## Gpd1l (Glycerol-3-phosphate dehydrogenase), Rattus norvegicus

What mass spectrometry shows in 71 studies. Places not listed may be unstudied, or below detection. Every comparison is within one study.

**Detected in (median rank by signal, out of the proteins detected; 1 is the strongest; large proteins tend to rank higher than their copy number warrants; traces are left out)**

• medial prefrontal cortex [rank 350 of 4500 (1 study)]
• left atrium [rank 480 of 5600 (1 study)]
• right atrium [rank 520 of 5700 (1 study)]
• frontal cortex [rank 580 of 6700 (1 study)]
• kidney tubules [rank 600 of 5900 (1 study)]
• right ventricle [rank 610 of 5300 (1 study)]
• cerebral cortex [rank 530 of 3900 (1 study)]
• left ventricle [rank 650 of 5400 (1 study)]
• heart left ventricle [rank 520 of 3300 (4 studies, 360 to 820)]
• heart [rank 570 of 3200 (8 studies, middle half 500 to 620)]
• lung [rank 750 of 5100 (1 study)]
• oligodendrocyte precursor cells [rank 650 of 3400 (1 study)]
• medial amygdala [rank 750 of 4500 (1 study)]
• bronchoalveolar lavage fluid [rank 380 of 1100 (1 study)]
• cortical neurons [rank 670 of 3300 (2 studies, 670 to 680)]
• liver microtissues [rank 360 of 880 (1 study)]
• kidney [rank 1000 of 6200 (4 studies, 760 to 1100)]
• hippocampus [rank 860 of 4400 (9 studies, middle half 760 to 900)]
• submandibular gland [rank 900 of 4700 (1 study)]
• nucleus accumbens [rank 1000 of 5900 (2 studies, 560 to 1500)]
• liver [rank 900 of 4100 (5 studies, 440 to 2700)]
• brain [rank 820 of 3300 (5 studies, 600 to 1200)]
• neocortex [rank 820 of 3300 (1 study)]
• skeletal muscle [rank 850 of 3400 (1 study)]
• visual cortex [rank 720 of 1900 (1 study)]
• glomerulus [rank 1400 of 6200 (1 study)]
• trigeminal ganglion [rank 1200 of 4800 (1 study)]
• tibialis anterior muscle [rank 450 of 640 (1 study)]
• primary hepatocytes [rank 840 of 2200 (1 study)]
• spinal cord [rank 1500 of 6700 (2 studies, 810 to 2300)]
• cerebellum molecular layer [rank 1500 of 5100 (1 study)]
• thymus [rank 1400 of 3800 (1 study)]
• cerebellar white matter [rank 1600 of 4900 (1 study)]
• cardiomyocytes [rank 1600 of 4200 (2 studies, 1300 to 1900)]
• testis [rank 1700 of 4400 (2 studies, 1500 to 1800)]
• neurointermediate lobe of pituitary [rank 2200 of 7400 (2 studies, 1900 to 2400)]
• cultured neuronal cells [rank 2200 of 6300 (1 study)]
• urine [rank 1300 of 1900 (1 study)]
• INS-1 cells [rank 2200 of 5000 (1 study)]
• INS-1E cells [rank 2500 of 6300 (2 studies, 1300 to 3700)]
• PC12 cells [rank 2000 of 3700 (2 studies, 1800 to 2100)]
• ovary [rank 1600 of 2400 (1 study)]
• cardiac fibroblasts [rank 1800 of 2800 (1 study)]
• atrial cardiomyocytes [rank 2300 of 4400 (1 study)]
• prostate [rank 2500 of 3900 (1 study)]
• primitive heart tube [rank 3400 of 7100 (1 study)]
• heart primordium [rank 3700 of 7200 (1 study)]
• Sertoli cells [rank 3000 of 4400 (1 study)]

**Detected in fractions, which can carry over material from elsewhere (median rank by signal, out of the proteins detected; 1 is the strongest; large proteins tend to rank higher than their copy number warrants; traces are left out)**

• brain, synaptic vesicles [rank 280 of 3200 (1 study)]
• frontal cortex, synaptosomes [rank 650 of 6700 (1 study)]
• right ventricle, mitochondria [rank 690 of 2500 (1 study)]
• hippocampus, synaptoneurosomes [rank 1000 of 3800 (1 study)]
• INS-1E cells, cytoplasm [rank 1600 of 6800 (1 study)]

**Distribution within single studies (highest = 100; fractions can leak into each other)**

• lung 100, skeletal muscle 89, kidney 80, testis 34
• fractions of INS-1E cells: cytoplasm 100, whole 29, membranes 6, nucleus 2

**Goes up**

• 7-day myotubes vs undifferentiated myoblasts [membrane-enriched fraction of rat L6 myoblast cell line differentiated into myotubes]: 1.6× (n=3)

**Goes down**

• Tbx18 transduction vs GFP transduction [neonatal rat ventricular myocytes in culture]: 1.6× (n=5)

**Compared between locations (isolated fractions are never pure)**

• cardiac fibroblasts vs cardiomyocytes [Rattus norvegicus]: 2× lower (n=3)
• cytoplasm vs total lysate [Rattus norvegicus INS-1E cells]: 2.6× higher (n=3)
• membrane fraction vs total lysate [Rattus norvegicus INS-1E cells]: 5.5× lower (n=3)
• nucleus vs total lysate [Rattus norvegicus INS-1E cells]: 15× lower (n=3)
• tubules vs glomeruli, after ex vivo perifusion [Rattus norvegicus]: 3.7× higher (n=3)
• testis vs kidney [Rattus norvegicus]: 2.2× lower (n=4)